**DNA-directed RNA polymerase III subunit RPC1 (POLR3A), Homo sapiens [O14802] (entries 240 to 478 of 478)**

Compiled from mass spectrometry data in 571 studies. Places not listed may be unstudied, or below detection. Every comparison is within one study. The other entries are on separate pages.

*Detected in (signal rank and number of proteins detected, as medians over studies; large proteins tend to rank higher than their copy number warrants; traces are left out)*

  Hs 578T cells	#3100 of 5600 (2 studies, 2300 to 3900)
  KG-1a cells	#3200 of 6000 (1 study)
  OVCAR-3 cells	#3900 of 8700 (2 studies, 3800 to 3900)
  PL-21 cells	#3100 of 5700 (1 study)
  AsPC-1 cells	#3400 of 6700 (1 study)
  HFFF-TERT fibroblasts	#3400 of 6900 (2 studies, 3300 to 3600)
  BT-474 cells	#3200 of 6100 (3 studies, 2100 to 3800)
  mobilized peripheral blood CD34+ cells	#3800 of 8300 (1 study)
  HFFF2 cells	#3400 of 6700 (1 study)
  skin fibroblasts	#3100 of 5700 (3 studies, 2600 to 5000)
  lung adenocarcinoma cells	#3500 of 7100 (2 studies, 1500 to 5600)
  MFM223 and MDA-MB-231 cells	#3500 of 6900 (1 study)
  OV81.2 cells	#3500 of 7200 (1 study)
  MIA PaCa-2 cells	#3500 of 6800 (5 studies, 2800 to 4200)
  1BR3-hTERT cells	#3600 of 7400 (1 study)
  Caco-2 cells	#3500 of 6800 (3 studies, 2800 to 4400)
  transplanted colon organoids	#2900 of 4700 (1 study)
  N/TERT keratinocytes	#2900 of 4700 (1 study)
  HFFF-TERT fibroblasts (Homo sapiens with Vaccinia virus)	#3500 of 6900 (2 studies, 3300 to 3800)
  prefrontal cortex	#3900 of 8500 (1 study)
  SK-N-BE(2) cells	#3400 of 6600 (2 studies, 3100 to 3800)
  HEL92.1.7 cells	#3300 of 5800 (1 study)
  limbal epithelial stem cells	#2700 of 4100 (1 study)
  SKM-1 cells	#3300 of 6000 (1 study)
  MV4-11 cells	#3600 of 7000 (4 studies, 3200 to 3700)
  COR-L24 cells	#4000 of 8500 (1 study)
  SKOV3-IP1 cells	#3400 of 6300 (1 study)
  iPSC-derived cardiac cells	#3600 of 6800 (1 study)
  SK-N-BE(2) cells (Homo sapiens with Human alphaherpesvirus 3)	#3200 of 5600 (1 study)
  PANC-1 cells	#3700 of 7200 (4 studies, 3400 to 4400)
  KM12C cells	#3600 of 6800 (1 study)
  MEG-01 cells	#3800 of 7300 (2 studies, 3100 to 4400)
  peripheral blood mononuclear cells	#3300 of 5500 (2 studies, 3000 to 3600)
  KMS-34 cells	#3000 of 4700 (1 study)
  kidney tubulointerstitium	#3600 of 6800 (1 study)
  A549 cells (Homo sapiens with Influenza B virus)	#3200 of 5300 (1 study)
  HMy2.C1R cells	#3900 of 7700 (1 study)
  Huh1 cells	#3400 of 5900 (2 studies, 1800 to 5100)
  pancreatic tumor	#4100 of 8200 (2 studies, 3900 to 4300)
  HepAD38 cells	#3000 of 4400 (1 study)
  EBC-1 cells	#3800 of 7100 (1 study)
  leukemic stem/progenitor cells	#4000 of 7800 (1 study)
  liver	#3800 of 7000 (3 studies, 1500 to 4900)
  MM6 cells	#3500 of 5900 (1 study)
  retinal pigment epithelium	#3900 of 7100 (1 study)
  skeletal muscle	#3300 of 5100 (1 study)
  T cells	#3200 of 4800 (2 studies, 2900 to 3500)
  LM3 cells	#3400 of 5300 (1 study)
  patient-derived tumoroids	#3800 of 6600 (1 study)
  peripheral blood leukemia cells	#3500 of 5600 (2 studies, 3400 to 3600)
  A375R cells	#3500 of 5600 (1 study)
  SK-MEL-2 cells	#3800 of 6600 (1 study)
  brain microvascular endothelial cells	#3400 of 5300 (3 studies, 3400 to 5000)
  ML-2 cells	#3500 of 5800 (1 study)
  pancreas	#3400 of 5400 (2 studies, 2600 to 4300)
  WM239A cells	#4000 of 7200 (1 study)
  cholangiocytes	#4100 of 7500 (1 study)
  HUVEC	#4400 of 8900 (2 studies, 4100 to 4700)
  bladder cancer cell lines	#3300 of 4900 (1 study)
  Mono-Mac-6 cells	#3600 of 6000 (1 study)
  iPSC-derived microglia	#3800 of 6500 (1 study)
  Huh7 cells	#4100 of 7500 (8 studies, middle half 2500 to 4400)
  peripheral blood AML blasts	#3500 of 5500 (1 study)
  cardiac organoids	#3900 of 6600 (1 study)
  SW480 cells	#4000 of 6900 (7 studies, 1900 to 5500)
  valve interstitial cells	#4200 of 7600 (1 study)
  SaOS-2 cells	#4000 of 7000 (1 study)
  cancer-associated fibroblasts	#3900 of 6700 (2 studies, 3300 to 4600)
  THP-1 cells (Homo sapiens with Semliki Forest virus)	#3400 of 4900 (1 study)
  pancreatic islets	#4000 of 6900 (1 study)
  umbilical vein endothelial cells	#4000 of 6500 (1 study)
  liver sinusoidal endothelial cells	#4100 of 6800 (1 study)
  MelJuSo cells	#4100 of 6700 (1 study)
  metastatic pancreatic ductal adenocarcinoma tumor	#4200 of 7000 (1 study)
  induced hepatocytes	#3800 of 5900 (1 study)
  exocrine pancreas	#4100 of 6700 (1 study)
  brain endothelial cells	#4600 of 8500 (1 study)
  dermal fibroblasts	#4000 of 6400 (3 studies, 2300 to 5000)
  cerebral organoids	#4400 of 7500 (3 studies, 3600 to 4700)
  HMC3 cells	#4500 of 8100 (2 studies, 3600 to 5500)
  ovarian tumor	#4300 of 7300 (3 studies, 4000 to 5300)
  iPSC-derived myoblasts	#3800 of 5700 (1 study)
  aortic endothelial cells	#4700 of 8600 (1 study)
  granulosa cells	#3900 of 5700 (1 study)
  NCI-H2030 cells	#4100 of 6200 (1 study)
  DU145 cells	#4000 of 6000 (1 study)
  U-87 MG cells	#4600 of 7900 (2 studies, 4400 to 4800)
  DAOY cells	#4400 of 7000 (1 study)
  LPS141 cells	#4300 of 6600 (1 study)
  H441 cells	#4600 of 7700 (2 studies, 4500 to 4700)
  CD4+ T cells	#4600 of 7700 (1 study)
  Ewing sarcoma cells	#4500 of 7300 (1 study)
  NCI-H292 cells	#4100 of 6000 (1 study)
  pericytes	#4300 of 6500 (1 study)
  GAMG cells	#4400 of 6600 (1 study)
  pancreatic neuroendocrine neoplasm	#4500 of 7000 (1 study)
  pericytes (Homo sapiens with Severe acute respiratory syndrome coronavirus 2)	#4400 of 6500 (1 study)
  articular chondrocytes	#4600 of 7200 (1 study)
  OV231 cells	#4600 of 7200 (1 study)
  iPSC-derived astrocytes (Homo sapiens with JC polyomavirus)	#4800 of 7600 (1 study)
  iPSC-derived endothelial cells	#4500 of 6700 (1 study)
  cardiac endothelial cells	#5000 of 8400 (1 study)
  lung endothelial cells	#5100 of 8500 (1 study)
  pericytes (Homo sapiens with Human immunodeficiency virus 1 with Severe acute respiratory syndrome coronavirus 2)	#4500 of 6500 (1 study)
  kidney endothelial cells	#5100 of 8500 (1 study)
  liver endothelial cells	#5100 of 8400 (1 study)
  colon goblet cells	#4700 of 6800 (1 study)
  blood outgrowth endothelial cells	#5400 of 8300 (1 study)
  IMR-90 cells	#5200 of 7500 (1 study)
  endothelial colony forming cells	#5600 of 8300 (1 study)

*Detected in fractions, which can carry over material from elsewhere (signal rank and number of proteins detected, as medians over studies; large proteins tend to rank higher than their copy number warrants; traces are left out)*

  MDA-MB-231 cells, mitochondria	#480 of 2100 (1 study)
  HEK293T cells, microsomes	#940 of 6400 (1 study)
  K562 cells, NP-40-soluble fraction	#870 of 5400 (1 study)
  Jurkat cells, extracellular vesicles	#790 of 3600 (1 study)
  BLaER1 cells, chromatin	#930 of 4800 (1 study)
  fibroblasts, nucleus (Homo sapiens with Murine respirovirus)	#1100 of 6600 (1 study)
  fibroblasts, nucleus	#1200 of 6600 (1 study)
  Huh7 cells, nucleus	#1000 of 4200 (1 study)
  Huh7 cells, cytoplasm	#1200 of 5700 (1 study)
  HEK293 cells, chromatin	#1100 of 4500 (1 study)
  naive pluripotent stem cells, chromatin	#1500 of 5600 (1 study)
  metastatic melanoma tissue, extracellular vesicles	#1600 of 6000 (1 study)
  fibroblasts, cytosol (Homo sapiens with Murine respirovirus)	#1600 of 5900 (1 study)
  fibroblasts, cytosol	#1800 of 6100 (1 study)

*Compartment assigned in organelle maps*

  nucleus	NCI-H1975 cells, NCI-H2009 cells, NCI-H727 cells, liver, SGBS adipocytes, SGBS preadipocytes, U2OS cells
  high-density nucleosol, including ribosome	HCC827 cells, MCF7 cells, NCI-H322 cells, U251 cells

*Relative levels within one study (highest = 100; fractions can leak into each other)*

  induced pluripotent stem cells 100, embryoid bodies 77, foreskin fibroblasts 43
  UT-7 cells 100, SET-2 cells 95, HL-60 cells 90, RS4;11 cells 85, down to Kasumi-1 cells 32
  A375 cells 100, G-361 cells 54, RPMI-7951 cells 45, SK-MEL-3 cells 44, down to SK-MEL-1 cells 37
  TT cells 100, KYSE-270 cells 87, SU.86.86 cells 76, COR-L24 cells 47
  HEK293T cells 100, SK-N-AS cells 56, Jurkat cells 45, CAL-33 cells 31
  HEK293T cells 100, HCT116 cells 56, U2OS cells 42, RPE1 cells 35
  HepG2 cells 100, PH5CH hepatocytes 52, HLE cells 52, Hep3B cells 46, down to SNU-387 cells 13
  K562 cells 100, SK-MEL-2 cells 63, SK-MEL-147 cells 58, Jurkat cells 57, down to MCF7 cells 40
  Panc 10.05 cells 100, AsPC-1 cells 86, SW1990 cells 85, PANC-1 cells 76, down to HPAC cells 15
  K562 cells 100, HEK293 cells 83, LNCaP cells 81, HepG2 cells 79, down to GAMG cells 10
  HepG2 cells 100, PH5CH-LTm cells 59, PH5CM-LTb1 cells 57, HLE cells 52, down to SNU-387 cells 13
  fractions of HEK293T cells: microsomes 100, whole 90, REEP5-positive ER membrane vesicles 52
  fractions of HEK293T cells: microsomes 100, whole 86, SEC61b-positive ER membrane vesicles 48

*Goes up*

  human A1847 ovarian cancer cells | dBET6-resistant vs parental | 1.6x (n=4)
  human CD4+ T cells infected in vitro with wild-type HIV-1 | tazemetostat vs DMSO, wild-type HIV-1 infection | 1.6x (n=6)
  human HEK293T cells | MG132 vs DMSO in complete medium | 1.5x (n=4)
  hepatic progenitor cells (day 9 of differentiation) derived from human embryonic stem cells | HNF4A DNA-binding domain deletion vs wild type, at day 9 | 2.6x (n=4)
  immature hepatocytes (day 16 of differentiation) derived from human embryonic stem cells | HNF4A DNA-binding domain deletion vs wild type, at day 16 | 1.6x (n=4)
  human HFF-1 foreskin fibroblasts | HCMV infection (72 h) vs mock, in ZAP knockout cells | quantified only in KO HCMV 72h (n=4)
  human induced pluripotent stem cells 201B7 vs human dermal fibroblasts HDF1388 in culture | iPSC 201B7 vs parental dermal fibroblasts | 2.2x (n=3)
  human LM3 hepatocellular carcinoma cells | MALAT1 knockdown vs negative control | 1.7x (n=3)
  human LNCaP prostate cancer cells vs human RWPE-1 benign prostate epithelial cells | LNCaP prostate cancer cells vs benign RWPE-1 cells, both in MEM | 1.6x (n=3)
  in vitro differentiated human SGBS adipocytes | rosiglitazone vs DMSO (8 days) | 1.5x (n=3)
  human SW620 colorectal adenocarcinoma cells vs human SW480 colorectal adenocarcinoma cells | SW620 vs SW480 cells | 1.4x (n=3)
  human TIG-3 diploid fibroblasts | H-RAS G12V transformed vs hTERT/SV40 immortalized | 2.3x (n=4)

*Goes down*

  human CHLA-10 Ewing sarcoma cells with doxycycline-inducible EWSR1-FLI1 shRNA | doxycycline-induced EWSR1-FLI1 knockdown vs untreated | 1.7x (n=3)
  10-week cortical organoids differentiated from human induced pluripotent stem cells vs human induced pluripotent stem cells (UCLiOO017-A-1 line) | cortical organoids (IDMA medium) vs undifferentiated iPSCs | 11x (n=3)
  10-week cortical organoids differentiated from human induced pluripotent stem cells vs human induced pluripotent stem cells (UCLiOO017-A-1 line) | cortical organoids (BrainPhys medium) vs undifferentiated iPSCs | 26x (n=3)
  cultured human cells | covalent PIN1 inhibitor CL41 vs DMSO | 1.4x (n=2)
  cultured human cells | covalent PIN1 inhibitor CL71 vs DMSO | 1.4x (n=2)
  human Daoy medulloblastoma cells | LIN28B siRNA vs non-targeting control siRNA | 1.5x (n=3)
  embryoid bodies differentiated from human hi12 iPSCs vs human hi12 induced pluripotent stem cells | embryoid bodies vs iPSCs | 1.3x (n=3)
  patient-derived GNS166 glioma stem cells cultured as adherent neural stem cell cultures | 5 µM FRB44 vs untreated | 1.5x (n=4)
  human GSC456 glioblastoma stem cells | YRDC knockdown vs control knockdown, both in high threonine medium | 1.5x (n=4)
  human HCC827 lung adenocarcinoma cells | gefitinib-resistant HCC827/GR vs parental HCC827 | 2.3x (n=3)
  human HEK293 cells | COX6B1 knockout vs wild type | 1.6x (n=3)
  human HEK293T cells | chronic heat stress 39 °C for 4 days vs 37 °C, wild type | 1.6x (n=3)
  human HEK293T cells | chronic heat stress 39 °C for 4 days vs 37 °C, Hsp90α knockout | 1.6x (n=3)
  CD34-positive hematopoietic stem cells from mobilized peripheral blood of healthy donors, expanded in vitro | 14 days on 2D polystyrene vs day 0 | 1.7x (n=4)
  human HL-60 clone 15 cells | sodium butyrate (0.5 mM, 5 days) vs undifferentiated | 2.2x (n=4)
  human HL-60 clone 15 cells | sodium butyrate plus IL-5 (5 days) vs undifferentiated | 1.5x (n=4)
  human HMC3 microglial cells | Torin2 (24 h) vs DMSO | 1.6x (n=3)
  NP-40-soluble fraction of human IMR90 lung fibroblasts | replicative senescent vs proliferative, both ATP-supplemented | 1.7x (n=4)
  induced hepatocytes differentiated from human iPSCs in culture vs human induced pluripotent stem cells | induced hepatocytes vs iPSCs, both control | 2.3x (n=5)
  human hiPSC-derived Ngn2-induced neurons vs human hiPSCs | Ngn2-induced neurons (18 days) vs hiPSCs | 1.6x (n=2)
  human iPSC-derived NGN2-induced glial-free excitatory neurons (igNeurons) differentiated from iPSCs | 9 days of differentiation vs undifferentiated iPSCs | 6.4x (n=3)
  human iPSC-derived NGN2-induced glial-free excitatory neurons (igNeurons) differentiated from iPSCs | day 40 neurons vs undifferentiated iPSCs | quantified only in iPSC day 0 (n=3)
  human iPSC-derived cells carrying doxycycline-inducible NGN2, cultured feeder-free | day 7 of neuronal induction vs undifferentiated iPSCs | 1.5x (n=3)
  human iPSC-derived cardiomyocytes | day 60 vs day 5 of maturation, wild type | 2.7x (n=3)
  human induced pluripotent stem cells differentiated into keratinocytes in culture | day 17 of differentiation vs day 0 | 1.6x (n=5)
  human KOLF2.1J iPSCs differentiated into neurons in culture | day 7 of neuronal differentiation vs undifferentiated iPSCs | 1.8x (n=5)
  human KOLF2.1J iPSCs differentiated into neurons in culture | day 10 of neuronal differentiation vs undifferentiated iPSCs | 2.1x (n=5)
  human KOLF2.1J iPSCs differentiated into neurons in culture | day 14 of neuronal differentiation vs undifferentiated iPSCs | 2.2x (n=5)
  human KOLF2.1J iPSCs differentiated into neurons in culture | day 21 of neuronal differentiation vs undifferentiated iPSCs | 2.4x (n=5)
  human KOLF2.1J iPSCs differentiated into neurons in culture | day 28 of neuronal differentiation vs undifferentiated iPSCs | 3.2x (n=5)
  human NGN3-inducible iPSC-derived neurons (NGN3m line) differentiated in culture | day 5 vs day 3 of doxycycline-induced NGN3 differentiation | 1.6x (n=3)
  human Ff-I01 iPSCs differentiated into hepatocyte-like cells in 2D culture | day 13 of differentiation vs day 0 iPSCs | 1.5x (n=3)
  human Ff-I01 iPSCs differentiated into hepatocyte-like cells in 2D culture | day 17 of differentiation vs day 0 iPSCs | 2.3x (n=2)
  human Ff-I01 iPSCs differentiated into hepatocyte-like cells in 2D culture | day 21 of differentiation vs day 0 iPSCs | 2.1x (n=3)
  human LUHMES cells differentiated towards neurons in culture | day 15 of differentiation vs day 0, wild type | 2.1x (n=3)
  human MCF7 breast cancer cells | long-term estrogen-deprived (LTED) vs parental, both serum-starved and unstimulated | 1.6x (n=3)
  human MCF7 breast cancer cells | long-term estrogen-deprived (LTED) cells in their own estrogen-free medium vs parental cells in normal medium | 1.7x (n=3)
  human MCF7 breast cancer cells | long-term estrogen deprivation vs parental regular medium | 1.7x (n=3)
  human MDA-MB-231 triple-negative breast cancer cells | radioresistant vs parental (radiosensitive) | 1.8x (n=3)
  human PANC-1 pancreatic cancer cells | RMC-7977 (168 h) vs DMSO | 1.9x (n=3)
  human PC3 cells | compound T (48 h) vs DMSO | 1.6x (n=3)
  human ReNcell neural stem cells differentiated into neurons | day 3 vs day 0 of neuronal induction, 2D culture | 1.5x (n=2)
  human ReNcell neural stem cells differentiated into neurons | day 8 vs day 0 of neuronal induction, 2D culture | 2.1x (n=2)
  human ReNcell neural stem cells differentiated into neurons | day 18 vs day 0 of neuronal induction, 2D culture | 2x (n=2)
  human ReNcell neural stem cells differentiated into neurons | day 3 vs day 0 of neuronal induction, 3D culture | 1.5x (n=2); this study has 2 more such comparisons

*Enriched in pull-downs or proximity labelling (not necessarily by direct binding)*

  anti-FLAG pull-downs from human 293FT cells | FLAG-SPSB1 pull-down vs empty vector pull-down | quantified only in SPSB1 bait (n=4)
  streptavidin pull-downs of biotinylated proteins from human cells with doxycycline-inducible TurboID fusions | RAF1 K375M-TurboID vs GFP-TurboID, both in full medium | 2.5x (n=3)
  streptavidin pull-downs of biotinylated proteins from human cells with doxycycline-inducible TurboID fusions | RAF1 K375M-TurboID vs GFP-TurboID, both amino acid starved for 30 min | 2.5x (n=3)
  streptavidin pull-downs of biotinylated proteins from human cells with doxycycline-inducible TurboID fusions | RAF1 catalytic domain-TurboID vs GFP-TurboID, both in full medium | 2.6x (n=3)
  streptavidin pull-downs of biotinylated proteins from human cells with doxycycline-inducible TurboID fusions | RAF1 catalytic domain-TurboID vs GFP-TurboID, both serum starved for 20 h | 2.8x (n=3)
  streptavidin pull-downs of biotinylated proteins from human cells with doxycycline-inducible TurboID fusions | RAF1 catalytic domain-TurboID vs GFP-TurboID, both amino acid starved for 30 min | 3.1x (n=3)
  streptavidin pull-downs of BioID-labelled proteins from human Flp-In T-REx 293 cells | PIH1D1 BioID vs EGFP BioID, with FBS | 3.2x (n=3)
  streptavidin pull-downs of BioID-labelled proteins from human Flp-In T-REx 293 cells | PIH1D1 BioID vs EGFP BioID, starvation | 3.5x (n=3)
  streptavidin pull-downs of BioID-labelled proteins from human Flp-In T-REx 293 cells | RPAP3 BioID vs EGFP BioID, with FBS | 2.5x (n=3)
  streptavidin pull-downs of BioID-labelled proteins from human Flp-In T-REx 293 cells | RPAP3 BioID vs EGFP BioID, starvation | 2.1x (n=3); this study has 2 more such comparisons
  anti-IGF2BP3 or control IgG immunoprecipitates from human HCT116 cells | anti-IGF2BP3 pull-down with RNase wash vs control IgG, DMSO vehicle | 21x (n=3)
  anti-GFP pull-downs from human HEK293 cells expressing ZCCHC4-GFP vs anti-GFP pull-downs from human HEK293 cells expressing GFP | ZCCHC4-GFP pull-down vs GFP alone | quantified only in ZCCHC4-GFP (n=6)
  Strep-Tactin pull-downs from human HEK293 Flp-In T-REx cells stably expressing Strep-HA tagged bait proteins | PP1alpha pull-down vs GFP alone | 310x (n=3)
  anti-FLAG pull-downs from human HEK293 cells transfected with FLAG-tagged constructs | FLAG-POLR3B wild type pull-down vs empty FLAG vector, both with riluzole | quantified only in WT riluzole (n=3)
  anti-FLAG pull-downs from human HEK293 cells transfected with FLAG-tagged constructs | FLAG-POLR3B R103H pull-down vs empty FLAG vector, both with riluzole | quantified only in R103H riluzole (n=3)
  anti-Flag pull-downs from human HEK293 cells stably expressing Flag vector or Flag-GNL3 | Flag-GNL3 pull-down vs Flag vector control pull-down | quantified only in Flag-GNL3 (n=3)
  Strep affinity pull-downs from human HEK293T cells | TwinStrep-AMPK alpha1 pull-down vs vector control pull-down | 4x (n=3)
  anti-GFP pull-downs from human HEK293T cells transiently expressing GFP-fusion proteins | GFP-TRIB3 pull-down vs GFP alone | 7.4x (n=3)
  anti-GFP pull-downs from human HEK293T cells transiently expressing GFP-fusion proteins | GFP-TRIB3 N-terminal deletion pull-down vs GFP alone | 9.4x (n=3)
  streptavidin pull-downs from human 293T cells expressing TurboID | TurboID-FOXD1 pull-down vs TurboID alone | 4.8x (n=3)
  streptavidin-bead pull-downs from human HEK293T cell lysate | nucleosome pull-down vs empty beads | 52x (n=3)
  streptavidin-bead pull-downs from human HEK293T cell lysate | chromatosome (unmodified H1.2) pull-down vs empty beads | 29x (n=3)
  lysates of interferon-treated, differentiated HBV-replicating HepG2H1.3 cells, pulled down with streptavidin beads | double-stranded DNA oligomer 033 pull-down vs beads only | 130x (n=4)
  RIME pull-downs from human OCI-Ly7 lymphoma cells | anti-BCOR pull-down vs rabbit IgG, DMSO-treated cells | quantified only in BCOR DMSO (n=4)
  streptavidin pull-downs of biotinylated proteins from human RKO cells expressing TurboID-TRIM52 vs streptavidin pull-downs of biotinylated proteins from human RKO cells expressing TurboID-EGFP | TurboID-TRIM52 pull-down vs TurboID-EGFP pull-down, both untreated | 58x (n=3)
  streptavidin pull-downs of biotinylated proteins from human RKO cells expressing TurboID-TRIM52 vs streptavidin pull-downs of biotinylated proteins from human RKO cells expressing TurboID-EGFP | TurboID-TRIM52 pull-down vs TurboID-EGFP pull-down, both with epoxomicin | 2.9x (n=3)
  nucleic acid affinity pull-downs from lysates of human THP-1 cells | double-stranded ISD vs single-stranded ISD DNA | 6.6x (n=3)
  streptavidin pull-downs of biotinylated proteins from human U87-MG cells expressing doxycycline-induced MX2 constructs with TurboID | MX2-TurboID fusion vs TurboID released from MX2 (T2A control), no interferon | 2.5x (n=4)
  streptavidin pull-downs of biotinylated proteins from human U87-MG cells expressing doxycycline-induced MX2 constructs with TurboID | MX2-TurboID fusion vs TurboID released from MX2 (T2A control), both infected with HSV-1 | 2.8x (n=4)
  RIME chromatin pull-downs from human VCaP cells | SUMO2/3 pull-down vs IgG control pull-down, vehicle-treated | quantified only in SUMO DMSO vehicle (n=3)

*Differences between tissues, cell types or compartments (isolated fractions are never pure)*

  Homo sapiens | fibroblasts vs iPSCs | 2.3x lower (n=3)
  Homo sapiens | foreskin fibroblasts vs H9 embryonic stem cells | 1.6x lower (n=3)
  Homo sapiens | foreskin fibroblasts vs HS980 embryonic stem cells | 1.6x lower (n=3)
  Homo sapiens HEK293F cells | nuclear fraction vs cytoplasmic fraction | 1.7x higher (n=4)
  Homo sapiens | HepG2 cells vs PH5CH hepatocytes | 1.6x higher (n=3)
  Homo sapiens | HT-29 cells vs iPSCs | 1.4x lower (n=3)
  Homo sapiens | HUVECs vs iPSCs | 2.5x lower (n=3)
  Homo sapiens | RKO cells vs iPSCs | 1.5x lower (n=3)

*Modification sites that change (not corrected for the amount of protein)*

  K13 acetylation (O14802): human HAP1 cells | HDAC3 knockout with catalytically inactive HDAC3 vs wild type | 1.5x higher (n=3)
  K13 acetylation (O14802): human JJN3 multiple myeloma cells | KANSL2 knockout vs wild type | 1.3x higher (n=4)
  K359 acetylation (O14802): human HAP1 cells | MS-275 (3 µM, 24 h) vs untreated | 1.3x lower (n=3)
  K359 acetylation (O14802): human HAP1 cells | catalytically inactive HDAC2 transgene vs wild type | 1.7x lower (n=3)
  K722 acetylation (O14802): human HAP1 cells | HDAC3 knockout with catalytically inactive HDAC3 vs wild type | 1.3x higher (n=3)